Metabolites in wild-type mouse heart at 75 days (HILIC LC-MS, positive mode)

Whole hearts from 75-day-old wild-type mice were snap-frozen and extracted in cold 80% methanol. The polar metabolites were then profiled by hydrophilic interaction chromatography with positive-ion mass spectrometry. These animals were the controls in a study of CHCHD10 knock-in mice that develop a mitochondrial cardiomyopathy.

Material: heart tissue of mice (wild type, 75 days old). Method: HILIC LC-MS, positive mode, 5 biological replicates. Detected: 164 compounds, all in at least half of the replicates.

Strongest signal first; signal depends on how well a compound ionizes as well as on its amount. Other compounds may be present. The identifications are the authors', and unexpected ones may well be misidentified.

Creatine
Lactic acid
Taurine
Acetylcarnitine
Glutamine
Glutamic acid
Carnitine
Choline
Adenosine
Betaine
Succinic acid
Citrulline
Phosphorylcholine
Malic acid
CAR 4:0
AMP
Creatinine
Histidine
Inosine
Nicotinamide
N-Acetylaspartic acid
Palmitic acid
Leucine
Arginine
CAR 3:0
Pantothenic acid
Alanine
Proline
Glyceric acid
Pyroglutamic acid
Xanthine
Threonine
Glycerophosphocholine
Adenine
Phenylalanine
Glycerol 3-phosphate
Aspartic acid
Lysine
Isoleucine
Hypoxanthine
Methionine
Valine
5'-Methylthioadenosine
Uridine
Serine
Asparagine
Caprylic acid
N6,N6,N6-Trimethyllysine
Dimethylglycine
Arachidonic acid
Threonic acid
Uracil
Carnosine
Citric acid
Cytidine
Urocanic acid
ADMA
CAR 6:0
Tyrosine
Tryptophan
NAD+
Glutathione disulfide
Fumaric acid
IMP
Uric acid
Ornithine
Methionine sulfoxide
Ribulose 5-phosphate
2-Hydroxyvaleric acid
CAR 5:0
myo-Inositol
3-Methylhistidine
Allantoin
3-Hydroxybutyric acid
Glucose
CDP-choline
Gluconic acid
Thiamine
D-2-Hydroxyglutaric acid
Hypotaurine
Galactonic acid
Acetylcholine
Guanosine
NADH
4-Hydroxyproline
CAR 16:0
Glucose 6-phosphate
cis-Aconitic acid
Fructose 6-phosphate
Glycine
UDP-N-acetylglucosamine
GMP
3-Hydroxypalmitic acid
dGDP
2-Hydroxycaproic acid
N-Acetylalanine
Glutathione
Pyruvic acid
ADP
S-Adenosylmethionine
3-Hydroxy-3-methylglutaric acid
N-Acetylornithine
Hydrocinnamic acid
2-Oxoglutaric acid
Cytosine
Thymine
CDP-ethanolamine
Nicotinamide riboside
S-Adenosylhomocysteine
Thymidine
N-Acetylmethionine
Fructose
Indoxyl sulfate
N-Formylmethionine
CMP
N6-Acetyllysine
N-Acetylglucosamine 1-phosphate
Deoxyuridine
UMP
Nicotinic acid
Phenyllactic acid
Orotic acid
Phenylacetylglycine
Aminoadipic acid
Hippuric acid
Glyceraldehyde 3-phosphate
Ribose
Sedoheptulose 7-phosphate
Deoxyinosine
Deoxyadenosine
Thiamine monophosphate
UDP-glucose
Guanine
4-Pyridoxic acid
Argininosuccinic acid
N-Acetylglutamic acid
Kynurenine
N-Acetylglutamine
N-Acetylaspartylglutamic acid
Carbamoylaspartic acid
Indolelactic acid
NMN
Taurochenodeoxycholic acid
3-Indolepropionic acid
Glucosamine
Cystathionine
3-Phosphoglyceric acid
Guanidoacetic acid
cAMP
Phosphoenolpyruvic acid
TMP
Riboflavin
Purine
1-Methyladenosine
Glucuronic acid
Kynurenic acid
dCMP
N-Acetylcysteine
AICAR
Indole-3-carboxylic acid
N-Acetyltryptophan
NADP+
GDP-glucose
Cholic acid

The most intense signals are creatine, lactic acid, taurine, acetylcarnitine and glutamine, and the high creatine and acetylcarnitine fit the heart's reliance on phosphocreatine buffering and fatty-acid oxidation. Each compound ionizes with a different efficiency, so a signal's rank only loosely reflects how much of the compound is present.